# Bacteroides thetaiotaomicron BT_2039 Cation efflux system protein, AcrB/AcrD/AcrF family protein [Q8A647]

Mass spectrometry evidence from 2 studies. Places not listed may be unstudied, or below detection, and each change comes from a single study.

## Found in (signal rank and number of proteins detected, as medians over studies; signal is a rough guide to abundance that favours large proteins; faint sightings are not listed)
• cultured cells	no. 1200 of 1800 (2 studies, 850 to 1500)

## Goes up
• rokA (glucokinase) deletion vs wild type [whole cells of Bacteroides thetaiotaomicron VPI-5482]: 1.5-fold (n=5)
• rokA deletion in ppGpp0 background vs ppGpp0 alone [whole cells of Bacteroides thetaiotaomicron VPI-5482]: 1.6-fold (n=6)